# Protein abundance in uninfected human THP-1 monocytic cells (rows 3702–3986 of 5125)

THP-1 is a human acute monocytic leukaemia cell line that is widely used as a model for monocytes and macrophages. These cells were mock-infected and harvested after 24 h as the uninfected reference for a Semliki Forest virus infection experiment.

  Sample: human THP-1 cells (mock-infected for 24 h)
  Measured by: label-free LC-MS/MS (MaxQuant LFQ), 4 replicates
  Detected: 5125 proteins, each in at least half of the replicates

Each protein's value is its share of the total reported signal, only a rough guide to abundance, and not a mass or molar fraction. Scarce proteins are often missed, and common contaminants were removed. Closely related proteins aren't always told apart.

PRMT3 (Protein arginine N-methyltransferase 3): 11 ppm; DENND3 (DENN domain-containing protein 3): 11 ppm; HEBP1 (Heme-binding protein 1): 11 ppm; ASF1B (Histone chaperone ASF1B): 11 ppm; OPLAH (5-oxoprolinase): 11 ppm; MRPL42 (Large ribosomal subunit protein mL42): 11 ppm; PCNT (Pericentrin): 11 ppm; MYO9B (Unconventional myosin-IXb): 11 ppm; MAIP1 (m-AAA protease-interacting protein 1, mitochondrial): 11 ppm; RRAGA/RRAGB (Ras-related GTP-binding protein A): 11 ppm; GADD45GIP1 (Large ribosomal subunit protein mL64): 11 ppm; PIP4P1 (Type 1 phosphatidylinositol 4,5-bisphosphate 4-phosphatase): 11 ppm; AVEN (Cell death regulator Aven): 11 ppm, seen in 3 of 4; RABL3 (Rab-like protein 3): 11 ppm; GATM (Glycine amidinotransferase, mitochondrial): 11 ppm; EIF4ENIF1 (Eukaryotic translation initiation factor 4E transporter): 11 ppm; ATM (Serine-protein kinase ATM): 11 ppm; SDHAF2 (Succinate dehydrogenase assembly factor 2, mitochondrial): 11 ppm; NCAPH2 (Condensin-2 complex subunit H2): 11 ppm; YEATS4 (YEATS domain-containing protein 4): 11 ppm; COL1A1 (Collagen alpha-1(I) chain): 11 ppm.
UBQLN4 (Ubiquilin-4): 11 ppm; GPSM1 (G-protein-signaling modulator 1): 11 ppm; GSK3B (Glycogen synthase kinase-3 beta): 11 ppm; BLOC1S2 (Biogenesis of lysosome-related organelles complex 1 subunit 2): 11 ppm; MED20 (Mediator of RNA polymerase II transcription subunit 20): 11 ppm; WDR48 (WD repeat-containing protein 48): 11 ppm; CMPK2 (UMP-CMP kinase 2, mitochondrial): 11 ppm; RSBN1L (Lysine-specific demethylase RSBN1L): 11 ppm; THG1L (Probable tRNA(His) guanylyltransferase): 11 ppm; ARF5 (ADP-ribosylation factor 5): 11 ppm; ARL2BP (ADP-ribosylation factor-like protein 2-binding protein): 11 ppm; DICER1 (Endoribonuclease Dicer): 11 ppm; EGFL7 (Epidermal growth factor-like protein 7): 11 ppm; NDUFA3 (NADH dehydrogenase [ubiquinone] 1 alpha subcomplex subunit 3): 11 ppm; MCU (Calcium uniporter protein, mitochondrial): 11 ppm; DHX37 (Probable ATP-dependent RNA helicase DHX37): 11 ppm; PHF10 (PHD finger protein 10): 11 ppm; PNKD (Probable thioesterase PNKD): 11 ppm; CARD8 (Caspase recruitment domain-containing protein 8): 11 ppm; SPEN (Msx2-interacting protein): 11 ppm; CASP9 (Caspase-9): 11 ppm.
EHMT2 (Histone-lysine N-methyltransferase EHMT2): 11 ppm; CIZ1 (Cip1-interacting zinc finger protein): 11 ppm; MACROH2A2 (Core histone macro-H2A.2): 11 ppm; ADO (2-aminoethanethiol dioxygenase): 11 ppm; CYB5R4 (Cytochrome b5 reductase 4): 11 ppm; RNF220 (E3 ubiquitin-protein ligase RNF220): 11 ppm; GSTZ1 (Maleylacetoacetate isomerase): 11 ppm; DROSHA (Ribonuclease 3): 11 ppm, seen in 3 of 4; VAC14 (Protein VAC14 homolog): 11 ppm; VTI1B (Vesicle transport through interaction with t-SNAREs homolog 1B): 11 ppm; EMC8 (ER membrane protein complex subunit 8): 11 ppm, seen in 3 of 4; UQCR10 (Cytochrome b-c1 complex subunit 9): 11 ppm; SETX (Probable helicase senataxin): 11 ppm; ZNF22 (Zinc finger protein 22): 11 ppm; OTUD6B (Deubiquitinase OTUD6B): 11 ppm; BUB1 (Mitotic checkpoint serine/threonine-protein kinase BUB1): 11 ppm; HYCC1/HYCC2 (Hyccin): 11 ppm, seen in 2 of 4; AK6 (Adenylate kinase isoenzyme 6): 11 ppm; FAM76B (Protein FAM76B): 11 ppm; GTF3C3 (General transcription factor 3C polypeptide 3): 11 ppm; CDCA2 (Cell division cycle-associated protein 2): 11 ppm.
DDX51 (ATP-dependent RNA helicase DDX51): 11 ppm; MRPS10 (Small ribosomal subunit protein uS10m): 11 ppm; RBMS1 (RNA-binding motif, single-stranded-interacting protein 1): 11 ppm; NAT1 (Arylamine N-acetyltransferase 1): 11 ppm; STK3 (Serine/threonine-protein kinase 3): 11 ppm, seen in 3 of 4; PUM2 (Pumilio homolog 2): 10 ppm; COG7 (Conserved oligomeric Golgi complex subunit 7): 10 ppm; EXOC6 (Exocyst complex component 6): 10 ppm; EPB41 (Protein 4.1): 10 ppm; TREX1 (Three-prime repair exonuclease 1): 10 ppm; TRIM65 (E3 ubiquitin-protein ligase TRIM65): 10 ppm; UBE2J1 (Ubiquitin-conjugating enzyme E2 J1): 10 ppm; SLC39A14 (Metal cation symporter ZIP14): 10 ppm; TAF10 (Transcription initiation factor TFIID subunit 10): 10 ppm; C2orf76 (UPF0538 protein C2orf76): 10 ppm; LTN1 (E3 ubiquitin-protein ligase listerin): 10 ppm; KCTD12 (BTB/POZ domain-containing protein KCTD12): 10 ppm; CEP350 (Centrosome-associated protein 350): 10 ppm; C11orf54 (Ester hydrolase C11orf54): 10 ppm; COX20 (Cytochrome c oxidase assembly protein COX20, mitochondrial): 10 ppm; DTWD2 (tRNA-uridine aminocarboxypropyltransferase 2): 10 ppm.
NOP9 (Nucleolar protein 9): 10 ppm; POLR3A (DNA-directed RNA polymerase III subunit RPC1): 10 ppm; TAB1 (TGF-beta-activated kinase 1 and MAP3K7-binding protein 1): 10 ppm; TMEM165 (Putative divalent cation/proton antiporter TMEM165): 10 ppm; TRMT6 (tRNA (adenine(58)-N(1))-methyltransferase non-catalytic subunit TRM6): 10 ppm; FAM3C (Protein FAM3C): 10 ppm; STX17 (Syntaxin-17): 10 ppm; QRSL1 (Glutamyl-tRNA(Gln) amidotransferase subunit A, mitochondrial): 10 ppm; BLTP3A (Bridge-like lipid transfer protein family member 3A): 10 ppm; RPL37 (Large ribosomal subunit protein eL37): 10 ppm; ACSF2 (Medium-chain acyl-CoA ligase ACSF2, mitochondrial): 10 ppm; SHPK (Sedoheptulokinase): 10 ppm; SEC61G (Protein transport protein Sec61 subunit gamma): 10 ppm; PCCA (Propionyl-CoA carboxylase alpha chain, mitochondrial): 10 ppm; UBP1 (Upstream-binding protein 1): 10 ppm; METTL14 (N(6)-adenosine-methyltransferase non-catalytic subunit METTL14): 10 ppm; TRAPPC5 (Trafficking protein particle complex subunit 5): 10 ppm; ANAPC4 (Anaphase-promoting complex subunit 4): 10 ppm; VPS39 (Vam6/Vps39-like protein): 10 ppm; ZGPAT (Zinc finger CCCH-type with G patch domain-containing protein): 10 ppm; CD37 (Leukocyte antigen CD37): 10 ppm.
TTI1 (TELO2-interacting protein 1 homolog): 10 ppm; CHCHD1 (Small ribosomal subunit protein mS37): 10 ppm; MT2A/MT1G (Metallothionein-2): 10 ppm; FCF1 (rRNA-processing protein FCF1 homolog): 10 ppm; NHERF2 (Na(+)/H(+) exchange regulatory cofactor NHE-RF2): 10 ppm; MECR (Enoyl-[acyl-carrier-protein] reductase, mitochondrial): 10 ppm; CFAP298 (Cilia- and flagella-associated protein 298): 10 ppm; THUMPD3 (tRNA (guanine(6)-N(2))-methyltransferase THUMP3): 10 ppm; PON2 (Serum paraoxonase/arylesterase 2): 10 ppm; LRBA (Lipopolysaccharide-responsive and beige-like anchor protein): 10 ppm; MAPK3 (Mitogen-activated protein kinase 3): 10 ppm; FAR2 (Fatty acyl-CoA reductase 2): 10 ppm; ARHGAP35 (Rho GTPase-activating protein 35): 9.9 ppm; ALDH4A1 (Delta-1-pyrroline-5-carboxylate dehydrogenase, mitochondrial): 9.9 ppm; SPPL2A (Signal peptide peptidase-like 2A): 9.9 ppm; NCOR2 (Nuclear receptor corepressor 2): 9.9 ppm; PKP1 (Plakophilin-1): 9.9 ppm, seen in 3 of 4; SORBS3 (Vinexin): 9.9 ppm; SMG9 (Nonsense-mediated mRNA decay factor SMG9): 9.9 ppm; HMG20A (High mobility group protein 20A): 9.9 ppm; RAB11FIP5 (Rab11 family-interacting protein 5): 9.9 ppm.
CHRAC1 (Chromatin accessibility complex protein 1): 9.9 ppm; UBAC2 (Ubiquitin-associated domain-containing protein 2): 9.9 ppm; KLC4 (Kinesin light chain 4): 9.8 ppm; TMEM11 (Transmembrane protein 11, mitochondrial): 9.8 ppm; PRKACA/PRKACB (cAMP-dependent protein kinase catalytic subunit alpha): 9.8 ppm; LRIF1 (Ligand-dependent nuclear receptor-interacting factor 1): 9.8 ppm; MAFG (Transcription factor MafG): 9.8 ppm; TRIOBP (TRIO and F-actin-binding protein): 9.8 ppm; ESF1 (ESF1 homolog): 9.7 ppm; NSD2 (Histone-lysine N-methyltransferase NSD2): 9.7 ppm; WDR44 (WD repeat-containing protein 44): 9.7 ppm; KIAA0930 (Uncharacterized protein KIAA0930): 9.7 ppm; TARBP1 (tRNA (guanosine(18)-2'-O)-methyltransferase TARBP1): 9.7 ppm; UBA5 (Ubiquitin-like modifier-activating enzyme 5): 9.7 ppm; ABCB7 (Iron-sulfur clusters transporter ABCB7, mitochondrial): 9.7 ppm; EXOC5 (Exocyst complex component 5): 9.7 ppm; RIOX2 (Ribosomal oxygenase 2): 9.7 ppm; HDDC3 (Guanosine-3',5'-bis(diphosphate) 3'-pyrophosphohydrolase MESH1): 9.6 ppm; ZBTB33 (Transcriptional regulator Kaiso): 9.6 ppm; CASP8 (Caspase-8): 9.6 ppm; MOSPD2 (Motile sperm domain-containing protein 2): 9.6 ppm, seen in 3 of 4.
ACOT11 (Acyl-coenzyme A thioesterase 11): 9.6 ppm; AAR2 (Protein AAR2 homolog): 9.6 ppm; KHDC4 (KH homology domain-containing protein 4): 9.6 ppm; MRPL32 (Large ribosomal subunit protein bL32m): 9.6 ppm; LDAH (Lipid droplet-associated hydrolase): 9.5 ppm; SLC25A15 (Mitochondrial ornithine transporter 1): 9.5 ppm; VPS53 (Vacuolar protein sorting-associated protein 53 homolog): 9.5 ppm; SMC5 (Structural maintenance of chromosomes protein 5): 9.5 ppm; VAV2 (Guanine nucleotide exchange factor VAV2): 9.5 ppm; RFX1 (MHC class II regulatory factor RFX1): 9.5 ppm; SENP3 (Sentrin-specific protease 3): 9.5 ppm; PARP4 (Protein mono-ADP-ribosyltransferase PARP4): 9.5 ppm; TOR1A (Torsin-1A): 9.5 ppm; BOLA3 (BolA-like protein 3): 9.5 ppm; ATRX (Transcriptional regulator ATRX): 9.4 ppm; BNIP2 (BCL2/adenovirus E1B 19 kDa protein-interacting protein 2): 9.4 ppm; NXT2/NXT1 (NTF2-related export protein 2): 9.4 ppm; ZNF593 (Zinc finger protein 593): 9.4 ppm; POC5 (Centrosomal protein POC5): 9.4 ppm; MPDU1 (Mannose-P-dolichol utilization defect 1 protein): 9.4 ppm; H6PD (GDH/6PGL endoplasmic bifunctional protein): 9.4 ppm.
GFM2 (Ribosome-releasing factor 2, mitochondrial): 9.4 ppm; DHRS7B (Dehydrogenase/reductase SDR family member 7B): 9.4 ppm; CFDP1 (Craniofacial development protein 1): 9.4 ppm; STX18 (Syntaxin-18): 9.4 ppm; UNC93B1 (Protein unc-93 homolog B1): 9.3 ppm; VPS13A (Intermembrane lipid transfer protein VPS13A): 9.3 ppm; MRPS33 (Small ribosomal subunit protein mS33): 9.3 ppm; TAF4 (Transcription initiation factor TFIID subunit 4): 9.3 ppm; ZWINT (Outer kinetochore KNL1 complex subunit ZWINT): 9.3 ppm; MORF4L2 (Mortality factor 4-like protein 2): 9.3 ppm; POP4 (Ribonuclease P protein subunit p29): 9.3 ppm; TRADD (Tumor necrosis factor receptor type 1-associated DEATH domain protein): 9.3 ppm; IBA57 (Iron-sulfur cluster assembly factor IBA57, mitochondrial): 9.3 ppm; RPAP1 (RNA polymerase II-associated protein 1): 9.3 ppm; TMEM192 (Transmembrane protein 192): 9.2 ppm; SMYD5 (Protein-lysine N-trimethyltransferase SMYD5): 9.2 ppm; HIRIP3 (HIRA-interacting protein 3): 9.2 ppm; IRAK4 (Interleukin-1 receptor-associated kinase 4): 9.2 ppm; FNBP4 (Formin-binding protein 4): 9.2 ppm; ATP2A3 (Sarcoplasmic/endoplasmic reticulum calcium ATPase 3): 9.2 ppm; NFATC2IP (NFATC2-interacting protein): 9.2 ppm.
STAT2 (Signal transducer and activator of transcription 2): 9.1 ppm; AGAP2 (Arf-GAP with GTPase, ANK repeat and PH domain-containing protein 2): 9.1 ppm; INTS8 (Integrator complex subunit 8): 9.1 ppm; SBF1 (Myotubularin-related protein 5): 9.1 ppm, seen in 2 of 4; FIGNL1 (Fidgetin-like protein 1): 9.1 ppm; DNAJC17 (DnaJ homolog subfamily C member 17): 9.1 ppm; SAPCD2 (Suppressor APC domain-containing protein 2): 9.1 ppm; GOLGA6L9/GOLGA6L10/GOLGA6L4/… (Golgin subfamily A member 6-like protein 9): 9.1 ppm; NOL8 (Nucleolar protein 8): 9.1 ppm; ALG2 (Alpha-1,3/1,6-mannosyltransferase ALG2): 9.1 ppm; SLC12A6/SLC12A4 (Solute carrier family 12 member 6): 9 ppm; GTF2H2C/GTF2H2 (General transcription factor IIH subunit 2-like protein): 9 ppm; SETD2 (Histone-lysine N-methyltransferase SETD2): 9 ppm; MIF4GD (MIF4G domain-containing protein): 9 ppm; MTMR6 (Phosphatidylinositol-3,5-bisphosphate 3-phosphatase MTMR6): 9 ppm; PXN (Paxillin): 9 ppm; GABPB1 (GA-binding protein subunit beta-1): 9 ppm; BORCS6 (BLOC-1-related complex subunit 6): 9 ppm; SFXN4 (Sideroflexin-4): 9 ppm, seen in 3 of 4; GGA3 (ADP-ribosylation factor-binding protein GGA3): 9 ppm; GHDC (GH3 domain-containing protein): 9 ppm.
TEX30 (Testis-expressed protein 30): 8.9 ppm; UQCC2 (Ubiquinol-cytochrome c reductase complex assembly factor 2): 8.9 ppm; RBM19 (Probable RNA-binding protein 19): 8.9 ppm; COMMD7 (COMM domain-containing protein 7): 8.9 ppm; ZBTB7B (Zinc finger and BTB domain-containing protein 7B): 8.9 ppm; MED4 (Mediator of RNA polymerase II transcription subunit 4): 8.9 ppm; CRTC2 (CREB-regulated transcription coactivator 2): 8.8 ppm; SURF6 (Surfeit locus protein 6): 8.8 ppm; ZDHHC5 (Palmitoyltransferase ZDHHC5): 8.8 ppm; ENG (Endoglin): 8.8 ppm; GIPC1 (PDZ domain-containing protein GIPC1): 8.8 ppm; MRPS21 (Small ribosomal subunit protein bS21m): 8.8 ppm; DDX60L (Probable ATP-dependent RNA helicase DDX60-like): 8.7 ppm; CENPE (Centromere-associated protein E): 8.7 ppm; TIPIN (TIMELESS-interacting protein): 8.7 ppm; RSL24D1 (Probable ribosome biogenesis protein RLP24): 8.7 ppm; ARHGAP30 (Rho GTPase-activating protein 30): 8.7 ppm; REPIN1 (DNA-binding protein REPIN1): 8.7 ppm; CLCN7 (H(+)/Cl(-) exchange transporter 7): 8.7 ppm; AGO1/AGO4 (Protein argonaute-1): 8.7 ppm; NRBF2 (Nuclear receptor-binding factor 2): 8.7 ppm.
DOK1 (Docking protein 1): 8.7 ppm; RPS19BP1 (Active regulator of SIRT1): 8.6 ppm; POGK (Pogo transposable element with KRAB domain): 8.6 ppm; RPP25 (Ribonuclease P protein subunit p25): 8.6 ppm; RWDD1 (RWD domain-containing protein 1): 8.6 ppm; DERL1 (Derlin-1): 8.6 ppm; ZBTB7A (Zinc finger and BTB domain-containing protein 7A): 8.6 ppm; CTNND1 (Catenin delta-1): 8.6 ppm; LNPK (Endoplasmic reticulum junction formation protein lunapark): 8.6 ppm; SELENOF (Selenoprotein F): 8.5 ppm; STAM (Signal transducing adapter molecule 1): 8.5 ppm, seen in 3 of 4; BAZ2A (Bromodomain adjacent to zinc finger domain protein 2A): 8.5 ppm; GOLGA5 (Golgin subfamily A member 5): 8.5 ppm; STK39 (STE20/SPS1-related proline-alanine-rich protein kinase): 8.5 ppm; CMC2 (COX assembly mitochondrial protein 2 homolog): 8.5 ppm; MADD (MAP kinase-activating death domain protein): 8.5 ppm; TMT1A (Thiol S-methyltransferase TMT1A): 8.4 ppm; MARCHF5 (E3 ubiquitin-protein ligase MARCHF5): 8.4 ppm; GPT2 (Alanine aminotransferase 2): 8.4 ppm; FCHSD1 (F-BAR and double SH3 domains protein 1): 8.4 ppm; ACSL5 (Long-chain-fatty-acid--CoA ligase 5): 8.4 ppm.
HDAC3 (Histone deacetylase 3): 8.4 ppm; DDHD2 (Triacylglycerol hydrolase DDHD2): 8.4 ppm; TRUB1 (Pseudouridylate synthase TRUB1): 8.4 ppm; ADD2 (Beta-adducin): 8.4 ppm; BST2 (Bone marrow stromal antigen 2): 8.3 ppm; MRPL34 (Large ribosomal subunit protein bL34m): 8.3 ppm; OCIAD2 (OCIA domain-containing protein 2): 8.3 ppm; APLP2 (Amyloid beta precursor like protein 2): 8.3 ppm; TLE4 (Transducin-like enhancer protein 4): 8.3 ppm; PACS1 (Phosphofurin acidic cluster sorting protein 1): 8.3 ppm; RAPGEF6 (Rap guanine nucleotide exchange factor 6): 8.2 ppm; LENG8 (Leukocyte receptor cluster member 8): 8.2 ppm, seen in 3 of 4; MED17 (Mediator of RNA polymerase II transcription subunit 17): 8.2 ppm; MIER1 (Mesoderm induction early response protein 1): 8.2 ppm; RAB4A (Ras-related protein Rab-4A): 8.2 ppm; RAB5A (Ras-related protein Rab-5A): 8.2 ppm; MED18 (Mediator of RNA polymerase II transcription subunit 18): 8.2 ppm; TXLNG (Gamma-taxilin): 8.2 ppm; NABP2 (SOSS complex subunit B1): 8.2 ppm; CD2BP2 (CD2 antigen cytoplasmic tail-binding protein 2): 8.2 ppm; RPTOR (Regulatory-associated protein of mTOR): 8.2 ppm.
CDC34 (Ubiquitin-conjugating enzyme E2 R1): 8.2 ppm; DYNC2H1 (Cytoplasmic dynein 2 heavy chain 1): 8.2 ppm; PSMB9 (Proteasome subunit beta type-9): 8.2 ppm; SRPK2 (SRSF protein kinase 2): 8.2 ppm; CD68 (Macrosialin): 8.2 ppm, seen in 3 of 4; ATF7 (Cyclic AMP-dependent transcription factor ATF-7): 8.2 ppm; CXorf38 (Uncharacterized protein CXorf38): 8.2 ppm; RABIF (Guanine nucleotide exchange factor MSS4): 8.1 ppm, seen in 3 of 4; INTS13 (Integrator complex subunit 13): 8.1 ppm; CBX8 (Chromobox protein homolog 8): 8.1 ppm; PHC2 (Polyhomeotic-like protein 2): 8.1 ppm; NUMB (Protein numb homolog): 8.1 ppm.